== Bile acids in feces of captive common marmosets (Callithrix jacchus) ==

Fecal samples from captive common marmosets were collected weeks away from a short social-isolation challenge and serve as baseline material. A targeted panel measured bile acids. The liver makes the primary bile acids, cholic and chenodeoxycholic acid, from cholesterol and conjugates them to taurine or glycine. Gut bacteria then deconjugate them and convert them by 7α-dehydroxylation into the secondary bile acids deoxycholic and lithocholic acid.

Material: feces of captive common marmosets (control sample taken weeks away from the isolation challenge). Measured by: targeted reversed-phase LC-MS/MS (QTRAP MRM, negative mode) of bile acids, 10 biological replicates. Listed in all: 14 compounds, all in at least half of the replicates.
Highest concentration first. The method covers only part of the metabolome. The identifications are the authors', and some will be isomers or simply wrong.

rank,compound,detected_in
1,Deoxycholic acid,10/10
2,Lithocholic acid,10/10
3,Chenodeoxycholic acid,10/10
4,Cholic acid,10/10
5,Taurocholic acid,10/10
6,Taurodeoxycholic acid,10/10
7,Hyocholic acid,10/10
8,Taurochenodeoxycholic acid,10/10
9,alpha-Muricholic acid,10/10
10,Glycodeoxycholic acid,10/10
11,Taurolithocholic acid,10/10
12,Glycocholic acid,10/10
13,Glycochenodeoxycholic acid,8/10
14,Glycolithocholic acid,6/10

Deoxycholic acid leads the panel by a wide margin, and lithocholic acid comes second, well ahead of the primary bile acids. This pattern reflects extensive bacterial processing in the marmoset colon. Conjugated forms are minor, and taurine conjugates clearly outweigh glycine conjugates, for example taurocholic acid against glycocholic acid.